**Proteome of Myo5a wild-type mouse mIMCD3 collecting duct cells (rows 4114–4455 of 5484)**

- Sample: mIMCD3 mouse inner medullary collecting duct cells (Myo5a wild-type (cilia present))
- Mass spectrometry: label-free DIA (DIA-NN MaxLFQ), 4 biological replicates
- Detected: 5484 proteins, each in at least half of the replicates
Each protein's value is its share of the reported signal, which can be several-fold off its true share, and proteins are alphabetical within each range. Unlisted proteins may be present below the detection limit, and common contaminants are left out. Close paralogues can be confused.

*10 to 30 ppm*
Abcb10 (ATP-binding cassette sub-family B member 10, mitochondrial) [Q9JI39]; Abt1 (Activator of basal transcription 1) [Q9QYL7]; Acp2 (Lysosomal acid phosphatase) [P24638]; Acsl5 (Long-chain-fatty-acid--CoA ligase 5) [Q8JZR0]; Adam17 (Disintegrin and metalloproteinase domain-containing protein 17) [Q9Z0F8]; Agpat5 (1-acyl-sn-glycerol-3-phosphate acyltransferase epsilon) [Q9D1E8]; Aifm2 (Ferroptosis suppressor protein 1) [Q8BUE4]; Alkbh3 (Alpha-ketoglutarate-dependent dioxygenase alkB homolog 3) [Q8K1E6]; Amfr (E3 ubiquitin-protein ligase AMFR) [Q9R049]; Amotl2 (Angiomotin-like protein 2) [Q8K371]; Ampd3 (AMP deaminase 3) [O08739]; Anapc4 (Anaphase-promoting complex subunit 4) [Q91W96].
Ankrd52 (Serine/threonine-protein phosphatase 6 regulatory ankyrin repeat subunit C) [Q8BTI7]; Anxa11 (Annexin A11) [P97384]; Ap4m1 (AP-4 complex subunit mu-1) [Q9JKC7]; Apaf1 (Apoptotic protease-activating factor 1) [O88879]; Arfgap3 (ADP-ribosylation factor GTPase-activating protein 3) [Q9D8S3]; Arhgap18 (Rho GTPase-activating protein 18) [Q8K0Q5]; Arhgef12 (Rho guanine nucleotide exchange factor 12) [Q8R4H2]; Arhgef17 (Rho guanine nucleotide exchange factor 17) [Q80U35]; Arhgef18 (Rho guanine nucleotide exchange factor 18) [Q6P9R4]; Arhgef28 (Rho guanine nucleotide exchange factor 28) [P97433]; Arid5b (AT-rich interactive domain-containing protein 5B) [Q8BM75]; Arl4c (ADP-ribosylation factor-like protein 4C) [P61208].
Arrb2 (Beta-arrestin-2) [Q91YI4]; Arrdc1 (Arrestin domain-containing protein 1) [Q99KN1]; Atf2 (Cyclic AMP-dependent transcription factor ATF-2) [P16951]; Atg2a (Autophagy-related protein 2 homolog A) [Q6P4T0]; Atg3 (Ubiquitin-like-conjugating enzyme ATG3) [Q9CPX6]; Atg9a (Autophagy-related protein 9A) [Q68FE2]; Atp13a1 (Endoplasmic reticulum transmembrane helix translocase) [Q9EPE9]; Atp4a (Potassium-transporting ATPase alpha chain 1) [Q64436]; Atxn1l (Ataxin-1-like) [P0C7T6]; B4galnt1 (Beta-1,4 N-acetylgalactosaminyltransferase 1) [Q09200]; Bag4 (BAG family molecular chaperone regulator 4) [Q8CI61]; Baz2a (Bromodomain adjacent to zinc finger domain protein 2A) [Q91YE5].
Bcar1 (Breast cancer anti-estrogen resistance protein 1) [Q61140]; Bcr (Breakpoint cluster region protein) [Q6PAJ1]; Bin3 (Bridging integrator 3) [Q9JI08]; Birc5 (Baculoviral IAP repeat-containing protein 5) [O70201]; Bmpr2 (Bone morphogenetic protein receptor type-2) [O35607]; Bud23 (18S rRNA (guanine-N(7))-methyltransferase) [Q9CY21]; Camsap3 (Calmodulin-regulated spectrin-associated protein 3) [Q80VC9]; Card19 (Caspase recruitment domain-containing protein 19) [Q9D1I2]; Ccdc90b (Coiled-coil domain-containing protein 90B, mitochondrial) [Q8C3X2]; Ccnl2 (Cyclin-L2) [Q9JJA7]; Cdc42bpa (Serine/threonine-protein kinase MRCK alpha) [Q3UU96]; Cdk13 (Cyclin-dependent kinase 13) [Q69ZA1].
Cdk5 (Cyclin-dependent kinase 5) [P49615]; Cenpe (Centromere-associated protein E) [Q6RT24]; Cenpk (Centromere protein K) [Q9ESN5]; Cep170 (Centrosomal protein of 170 kDa) [Q6A065]; Cfap298 (Cilia- and flagella-associated protein 298) [Q8BL95]; Chmp7 (Charged multivesicular body protein 7) [Q8R1T1]; Cic (Protein capicua homolog) [Q924A2]; Cln5 (Bis(monoacylglycero)phosphate synthase CLN5) [Q3UMW8]; Cmss1 (Protein CMSS1) [Q9CZT6]; Cnot9 (CCR4-NOT transcription complex subunit 9) [Q9JKY0]; Cntrob (Centrobin) [Q8CB62]; Coq5 (2-methoxy-6-polyprenyl-1,4-benzoquinol methylase, mitochondrial) [Q9CXI0].
Cox17 (Cytochrome c oxidase copper chaperone) [P56394]; Cpe (Carboxypeptidase E) [Q00493]; Cpm (Carboxypeptidase M) [Q80V42]; Crip2 (Cysteine-rich protein 2) [Q9DCT8]; Crkl (Crk-like protein) [P47941]; Crtap (Cartilage-associated protein) [Q9CYD3]; Crtc1 (CREB-regulated transcription coactivator 1) [Q68ED7]; Crtc2 (CREB-regulated transcription coactivator 2) [Q3U182]; Cst3 (Cystatin-C) [P21460]; Ctso (Cathepsin O) [Q8BM88]; Ctu2 (Cytoplasmic tRNA 2-thiolation protein 2) [Q3U308]; Cutc (Copper homeostasis protein cutC homolog) [Q9D8X1].
Cyld (Ubiquitin carboxyl-terminal hydrolase CYLD) [Q80TQ2]; D17h6s53e (Uncharacterized protein C6orf47 homolog) [Q9Z1R4]; Dab2ip (Disabled homolog 2-interacting protein) [Q3UHC7]; Daglb (Diacylglycerol lipase-beta) [Q91WC9]; Dapk3 (Death-associated protein kinase 3) [O54784]; Dbr1 (Lariat debranching enzyme) [Q923B1]; Ddx31 (ATP-dependent DNA helicase DDX31) [Q6NZQ2]; Dennd4c (DENN domain-containing protein 4C) [A6H8H2]; Dhx29 (ATP-dependent RNA helicase DHX29) [Q6PGC1]; Dicer1 (Endoribonuclease Dicer) [Q8R418]; Dlg3 (Disks large homolog 3) [P70175]; Dmxl1 (DmX-like protein 1) [Q6PNC0].
Dnmt3a (DNA (cytosine-5)-methyltransferase 3A) [O88508]; Dpcd (Protein DPCD) [Q8BPA8]; Ect2 (Protein ECT2) [Q07139]; Edem3 (ER degradation-enhancing alpha-mannosidase-like protein 3) [Q2HXL6]; Efnb2 (Ephrin-B2) [P52800]; Ehbp1 (EH domain-binding protein 1) [Q69ZW3]; Emc4 (ER membrane protein complex subunit 4) [Q9CZX9]; Emd (Emerin) [O08579]; Eml3 (Echinoderm microtubule-associated protein-like 3) [Q8VC03]; Enoph1 (Enolase-phosphatase E1) [Q8BGB7]; Epdr1 (Mammalian ependymin-related protein 1) [Q99M71]; Ercc2 (General transcription and DNA repair factor IIH helicase subunit XPD) [O08811].
Exoc6 (Exocyst complex component 6) [Q8R313]; Fam222b (Protein FAM222B) [Q6P539]; Fam83d (Protein FAM83D) [Q9D7I8]; Farp2 (FERM, ARHGEF and pleckstrin domain-containing protein 2) [Q91VS8]; Fbxl8 (F-box/LRR-repeat protein 8) [Q8CIG9]; Fbxo4 (F-box only protein 4) [Q8CHQ0]; Fbxw11 (F-box/WD repeat-containing protein 11) [Q5SRY7]; Fgd4 (FYVE, RhoGEF and PH domain-containing protein 4) [Q91ZT5]; Foxred1 (FAD-dependent oxidoreductase domain-containing protein 1) [Q3TQB2]; Fra10ac1 (Protein FRA10AC1 homolog) [Q8BP78]; Frk (Tyrosine-protein kinase FRK) [Q922K9]; Fuca1 (Tissue alpha-L-fucosidase) [Q99LJ1].
Fzd7 (Frizzled-7) [Q61090]; Galt (Galactose-1-phosphate uridylyltransferase) [Q03249]; Gfod2 (Glucose-fructose oxidoreductase domain-containing protein 2) [Q9CYH5]; Git2 (ARF GTPase-activating protein GIT2) [Q9JLQ2]; Gk (Glycerol kinase) [Q64516]; Gmeb2 (Glucocorticoid modulatory element-binding protein 2) [P58929]; Gnpat (Dihydroxyacetone phosphate acyltransferase) [P98192]; Gorasp1 (Golgi reassembly-stacking protein 1) [Q91X51]; Gpatch11 (G patch domain-containing protein 11) [Q3UFS4]; Gpn1 (GPN-loop GTPase 1) [Q8VCE2]; Gpsm2 (G-protein-signaling modulator 2) [Q8VDU0]; Gspt2 (Eukaryotic peptide chain release factor GTP-binding subunit ERF3B) [Q149F3].
Gtf2h1 (General transcription factor IIH subunit 1) [Q9DBA9]; Gtpbp8 (GTP-binding protein 8) [Q9CY28]; Haus2 (HAUS augmin-like complex subunit 2) [Q9CQS9]; Haus3 (HAUS augmin-like complex subunit 3) [Q8QZX2]; Helb (DNA helicase B) [Q6NVF4]; Hira (Protein HIRA) [Q61666]; Hjurp (Holliday junction recognition protein) [Q6PG16]; Hmga1 (High mobility group protein HMG-I/HMG-Y) [P17095]; Igsf3 (Immunoglobulin superfamily member 3) [Q6ZQA6]; Ikbkg (NF-kappa-B essential modulator) [O88522]; Incenp (Inner centromere protein) [Q9WU62]; Inppl1 (Phosphatidylinositol 3,4,5-trisphosphate 5-phosphatase 2) [Q6P549].
Ints6 (Integrator complex subunit 6) [Q6PCM2]; Isca1 (Iron-sulfur cluster assembly 1 homolog, mitochondrial) [Q9D924]; Isg20l2 (Interferon-stimulated 20 kDa exonuclease-like 2) [Q3U1G5]; Jmjd1c (Probable JmjC domain-containing histone demethylation protein 2C) [Q69ZK6]; Kansl2 (KAT8 regulatory NSL complex subunit 2) [Q8BQR4]; Kdm3a (Lysine-specific demethylase 3A) [Q6PCM1]; Kdm5c (Lysine-specific demethylase 5C) [P41230]; Kif2c (Kinesin-like protein KIF2C) [Q922S8]; Lamb2 (Laminin subunit beta-2) [Q61292]; Lars2 (Probable leucine--tRNA ligase, mitochondrial) [Q8VDC0]; Lbp (Lipopolysaccharide-binding protein) [Q61805]; Ldah (Lipid droplet-associated hydrolase) [Q8BVA5].
Lgals3bp (Galectin-3-binding protein) [Q07797]; Limd1 (LIM domain-containing protein 1) [Q9QXD8]; Limk2 (LIM domain kinase 2) [O54785]; Lmtk2 (Serine/threonine-protein kinase LMTK2) [Q3TYD6]; Lrrc1 (Leucine-rich repeat-containing protein 1) [Q80VQ1]; Lrrc20 (Leucine-rich repeat-containing protein 20) [Q8CI70]; Lrrc58 (Leucine-rich repeat-containing protein 58) [Q3UGP9]; Lrrc8a (Volume-regulated anion channel subunit LRRC8A) [Q80WG5]; Lrsam1 (E3 ubiquitin-protein ligase LRSAM1) [Q80ZI6]; Lsm11 (U7 snRNA-associated Sm-like protein LSm11) [Q8BUV6]; Lztfl1 (Leucine zipper transcription factor-like protein 1) [Q9JHQ5]; Mastl (Serine/threonine-protein kinase greatwall) [Q8C0P0].
Mbd2 (Methyl-CpG-binding domain protein 2) [Q9Z2E1]; Mbip (MAP3K12-binding inhibitory protein 1) [Q99LQ1]; Mcrip2 (MAPK regulated corepressor interacting protein 2) [Q9CQB2]; Mcts1 (Malignant T-cell-amplified sequence 1) [Q9DB27]; Med28 (Mediator of RNA polymerase II transcription subunit 28) [Q920D3]; Med6 (Mediator of RNA polymerase II transcription subunit 6) [Q921D4]; Meis2 (Homeobox protein Meis2) [P97367]; Mgme1 (Mitochondrial genome maintenance exonuclease 1) [Q9CXC3]; Micall2 (MICAL-like protein 2) [Q3TN34]; Mipep (Mitochondrial intermediate peptidase) [A6H611]; Mkln1 (Muskelin) [O89050]; Mmaa (Methylmalonic aciduria type A homolog, mitochondrial) [Q8C7H1].
Mob2 (MOB kinase activator 2) [Q8VI63]; Mphosph8 (M-phase phosphoprotein 8) [Q3TYA6]; Mrnip (MRN complex-interacting protein) [Q9D1F5]; Mrpl16 (Large ribosomal subunit protein uL16m) [Q99N93]; Mtch1 (Mitochondrial carrier homolog 1) [Q791T5]; Mtfr2 (Mitochondrial fission regulator 2) [Q8VED8]; Mtrf1l (Peptide chain release factor 1-like, mitochondrial) [Q8BJU9]; Mvk (Mevalonate kinase) [Q9R008]; Mylk (Myosin light chain kinase, smooth muscle) [Q6PDN3]; Myo9b (Unconventional myosin-IXb) [Q9QY06]; N4bp1 (NEDD4-binding protein 1) [Q6A037]; Nanp (N-acylneuraminate-9-phosphatase) [Q9CPT3].
Nars2 (Asparaginyl-tRNA synthetase) [Q8BGV0]; Ncapd3 (Condensin-2 complex subunit D3) [Q6ZQK0]; Nck2 (Cytoplasmic protein NCK2) [O55033]; Ndufs4 (NADH dehydrogenase [ubiquinone] iron-sulfur protein 4, mitochondrial) [Q9CXZ1]; Neil1 (Endonuclease 8-like 1) [Q8K4Q6]; Neurl4 (Neuralized-like protein 4) [Q5NCX5]; Nfat5 (Nuclear factor of activated T-cells 5) [Q9WV30]; Nhsl1 (NHS-like protein 1) [Q8CAF4]; Nkrf (NF-kappa-B-repressing factor) [Q8BY02]; Nob1 (RNA-binding protein NOB1) [Q8BW10]; Nol7 (U3 small nucleolar RNA-associated protein NOL7) [Q9D7Z3]; Nop53 (Ribosome biogenesis protein NOP53) [Q8BK35].
Notch1 (Neurogenic locus notch homolog protein 1) [Q01705]; Nptn (Neuroplastin) [P97300]; Nsdhl (Sterol-4-alpha-carboxylate 3-dehydrogenase, decarboxylating) [Q9R1J0]; Nsl1 (Kinetochore-associated protein NSL1 homolog) [Q8K305]; Nt5c3a (Cytosolic 5'-nucleotidase 3A) [Q9D020]; Ntpcr (Cancer-related nucleoside-triphosphatase homolog) [Q9CQA9]; Odr4 (Protein odr-4 homolog) [Q4PJX1]; Opa3 (Optic atrophy 3 protein homolog) [Q505D7]; Orc2 (Origin recognition complex subunit 2) [Q60862]; Otud7b (OTU domain-containing protein 7B) [B2RUR8]; P33monox (Putative monooxygenase p33MONOX) [Q9DBN4]; Papss2 (Bifunctional 3'-phosphoadenosine 5'-phosphosulfate synthase 2) [O88428].
Parg (Poly(ADP-ribose) glycohydrolase) [O88622]; Parp12 (Protein mono-ADP-ribosyltransferase PARP12) [Q8BZ20]; Pcbp4 (Poly(rC)-binding protein 4) [P57724]; Pccb (Propionyl-CoA carboxylase beta chain, mitochondrial) [Q99MN9]; Pcsk9 (Proprotein convertase subtilisin/kexin type 9) [Q80W65]; Pdcd11 (Protein RRP5 homolog) [Q6NS46]; Pdpk1 (3-phosphoinositide-dependent protein kinase 1) [Q9Z2A0]; Pef1 (Peflin) [Q8BFY6]; Pex13 (Peroxisomal membrane protein PEX13) [Q9D0K1]; Phc3 (Polyhomeotic-like protein 3) [Q8CHP6]; Phf23 (PHD finger protein 23) [Q8BSN5]; Phip (PH-interacting protein) [Q8VDD9].
Pias2 (E3 SUMO-protein ligase PIAS2) [Q8C5D8]; Pik3r2 (Phosphatidylinositol 3-kinase regulatory subunit beta) [O08908]; Pip4k2a (Phosphatidylinositol 5-phosphate 4-kinase type-2 alpha) [O70172]; Plcd1 (1-phosphatidylinositol 4,5-bisphosphate phosphodiesterase delta-1) [Q8R3B1]; Plekhh2 (Pleckstrin homology domain-containing family H member 2) [Q8C115]; Pls1 (Plastin-1) [Q3V0K9]; Pms2 (Mismatch repair endonuclease PMS2) [P54279]; Pole4 (DNA polymerase epsilon subunit 4) [Q9CQ36]; Pop7 (Ribonuclease P protein subunit p20) [Q9DCH2]; Ppfia2 (Liprin-alpha-2) [Q8BSS9]; Ppip5k2 (Inositol hexakisphosphate and diphosphoinositol-pentakisphosphate kinase 2) [Q6ZQB6]; Ppp1r2 (Protein phosphatase inhibitor 2) [Q9DCL8].
Ppp3cb (Serine/threonine-protein phosphatase 2B catalytic subunit beta isoform) [P48453]; Ppp4r3b (Serine/threonine-protein phosphatase 4 regulatory subunit 3B) [Q922R5]; Prkdc (DNA-dependent protein kinase catalytic subunit) [P97313]; Prmt9 (Protein arginine N-methyltransferase 9) [Q3U3W5]; Proser2 (Proline and serine-rich protein 2) [Q8C5R2]; Prr11 (Proline-rich protein 11) [Q8BHE0]; Psme4 (Proteasome activator complex subunit 4) [Q5SSW2]; Ptpn21 (Tyrosine-protein phosphatase non-receptor type 21) [Q62136]; Q3U6N9 (UPF0488 protein C8orf33 homolog); Q8VE95 (UPF0598 protein C8orf82 homolog); Q9CWU4 (UPF0690 protein C1orf52 homolog); Q9CYI0 (Protein Njmu-R1).
Qsox2 (Sulfhydryl oxidase 2) [Q3TMX7]; Rab4b (Ras-related protein Rab-4B) [Q91ZR1]; Rabgap1l (Rab GTPase-activating protein 1-like) [A6H6A9]; Rabgef1 (Rab5 GDP/GTP exchange factor) [Q9JM13]; Rabl6 (Rab-like protein 6) [Q5U3K5]; Raf1 (RAF proto-oncogene serine/threonine-protein kinase) [Q99N57]; Rai1 (Retinoic acid-induced protein 1) [Q61818]; Rassf7 (Ras association domain-containing protein 7) [Q9DD19]; Rbl1 (Retinoblastoma-like protein 1) [Q64701]; Rbmx2 (RNA-binding motif protein, X-linked 2) [Q8R0F5]; Rbpms2 (RNA-binding protein with multiple splicing 2) [Q8VC52]; Rc3h1 (Roquin-1) [Q4VGL6].
Relb (Transcription factor RelB) [Q04863]; Rfx5 (DNA-binding protein Rfx5) [Q9JL61]; Rhbdd1 (Rhomboid-related protein 4) [Q8BHC7]; Ripk3 (Receptor-interacting serine/threonine-protein kinase 3) [Q9QZL0]; Rngtt (mRNA-capping enzyme) [O55236]; Rpia (Ribose-5-phosphate isomerase) [P47968]; Rps6kb1 (Ribosomal protein S6 kinase beta-1) [Q8BSK8]; Rps6kb2 (Ribosomal protein S6 kinase beta-2) [Q9Z1M4]; Runx1 (Runt-related transcription factor 1) [Q03347]; Samd1 (Sterile alpha motif domain-containing protein 1) [D3YXK1]; Sass6 (Spindle assembly abnormal protein 6 homolog) [Q80UK7]; Sbf1 (Myotubularin-related protein 5) [Q6ZPE2].
Sclt1 (Sodium channel and clathrin linker 1) [G5E861]; Sco2 (Protein SCO2 homolog, mitochondrial) [Q8VCL2]; Scyl3 (Protein-associating with the carboxyl-terminal domain of ezrin) [Q9DBQ7]; Sec22a (Vesicle-trafficking protein SEC22a) [Q8BH47]; Sema3e (Semaphorin-3E) [P70275]; Sh3pxd2b (SH3 and PX domain-containing protein 2B) [A2AAY5]; Sipa1l3 (Signal-induced proliferation-associated 1-like protein 3) [G3X9J0]; Ska2 (SKA complex subunit 2) [Q9CR46]; Slc16a1 (Monocarboxylate transporter 1) [P53986]; Slc25a17 (Peroxisomal membrane protein PMP34) [O70579]; Slc25a20 (Mitochondrial carnitine/acylcarnitine carrier protein) [Q9Z2Z6]; Slc7a6os (Probable RNA polymerase II nuclear localization protein SLC7A6OS) [Q7TPE5].
Smap (Small acidic protein) [Q9R0P4]; Smcr8 (Guanine nucleotide exchange protein SMCR8) [Q3UMB5]; Smg1 (Serine/threonine-protein kinase SMG1) [Q8BKX6]; Smg7 (Nonsense-mediated mRNA decay factor SMG7) [Q5RJH6]; Snx17 (Sorting nexin-17) [Q8BVL3]; Snx30 (Sorting nexin-30) [Q8CE50]; Sorbs2 (Sorbin and SH3 domain-containing protein 2) [Q3UTJ2]; Spdl1 (Protein Spindly) [Q923A2]; Spg7 (Mitochondrial inner membrane m-AAA protease component paraplegin) [Q3ULF4]; Spint1 (Kunitz-type protease inhibitor 1) [Q9R097]; Spry1 (Protein sprouty homolog 1) [Q9QXV9]; Srbd1 (S1 RNA-binding domain-containing protein 1) [Q497V5].
Srp19 (Signal recognition particle 19 kDa protein) [Q9D7A6]; Stard3 (StAR-related lipid transfer protein 3) [Q61542]; Stat2 (Signal transducer and activator of transcription 2) [Q9WVL2]; Steep1 (STING ER exit protein) [Q8VDP2]; Stk38 (Serine/threonine-protein kinase 38) [Q91VJ4]; Stx2 (Syntaxin-2) [Q00262]; Tanc1 (Protein TANC1) [Q0VGY8]; Tasor2 (Protein TASOR 2) [Q5DTT3]; Tax1bp3 (Tax1-binding protein 3) [Q9DBG9]; Tbc1d13 (TBC1 domain family member 13) [Q8R3D1]; Tbc1d22a (TBC1 domain family member 22A) [Q8R5A6]; Tcf7l2 (Transcription factor 7-like 2) [Q924A0].
Tefm (Transcription elongation factor, mitochondrial) [Q5SSK3]; Terf2 (Telomeric repeat-binding factor 2) [O35144]; Thada (tRNA (32-2'-O)-methyltransferase regulator THADA) [A8C756]; Tk2 (Thymidine kinase 2, mitochondrial) [Q9R088]; Tlk2 (Serine/threonine-protein kinase tousled-like 2) [O55047]; Tm9sf1 (Transmembrane 9 superfamily member 1) [Q9DBU0]; Tnrc6b (Trinucleotide repeat-containing gene 6B protein) [Q8BKI2]; Tor3a (Torsin-3A) [Q9ER38]; Tpgs1 (Tubulin polyglutamylase complex subunit 1) [Q99MS8]; Tpmt (Thiopurine S-methyltransferase) [O55060]; Trafd1 (TRAF-type zinc finger domain-containing protein 1) [Q3UDK1]; Trappc10 (Trafficking protein particle complex subunit 10) [Q3TLI0].
Trappc11 (Trafficking protein particle complex subunit 11) [B2RXC1]; Trim35 (E3 ubiquitin-protein ligase TRIM35) [Q8C006]; Trim47 (E3 ubiquitin-protein ligase TRIM47) [Q8C0E3]; Trmt13 (tRNA:m(4)X modification enzyme TRM13 homolog) [Q8BYH3]; Trpm4 (Transient receptor potential cation channel subfamily M member 4) [Q7TN37]; Ttf1 (Transcription termination factor 1) [Q62187]; Tut1 (Speckle targeted PIP5K1A-regulated poly(A) polymerase) [Q8R3F9]; Ubp1 (Upstream-binding protein 1) [Q811S7]; Uimc1 (BRCA1-A complex subunit RAP80) [Q5U5Q9]; Usp16 (Ubiquitin carboxyl-terminal hydrolase 16) [Q99LG0]; Usp19 (Ubiquitin carboxyl-terminal hydrolase 19) [Q3UJD6]; Usp3 (Ubiquitin carboxyl-terminal hydrolase 3) [Q91W36].
Vamp4 (Vesicle-associated membrane protein 4) [O70480]; Vcam1 (Vascular cell adhesion protein 1) [P29533]; Vill (Villin-like protein) [Q91YD6]; Vps13c (Intermembrane lipid transfer protein VPS13C) [Q8BX70]; Vps39 (Vam6/Vps39-like protein) [Q8R5L3]; Vps72 (Vacuolar protein sorting-associated protein 72 homolog) [Q62481]; Wdr35 (WD repeat-containing protein 35) [Q8BND3]; Wdr47 (WD repeat-containing protein 47) [Q8CGF6]; Wipf1 (WAS/WASL-interacting protein family member 1) [Q8K1I7]; Wwc1 (Protein KIBRA) [Q5SXA9]; Zfp36l1 (mRNA decay activator protein ZFP36L1) [P23950]; Zfyve1 (Zinc finger FYVE domain-containing protein 1) [Q810J8].
Zhx2 (Zinc fingers and homeoboxes protein 2) [Q8C0C0]; Znf330 (Zinc finger protein 330) [Q922H9]; Znf462 (Zinc finger protein 462) [B1AWL2]; Znf609 (Zinc finger protein 609) [Q8BZ47]; Znf771 (Zinc finger protein 771) [Q8BJ90]; Znhit2 (Zinc finger HIT domain-containing protein 2) [Q9QY66].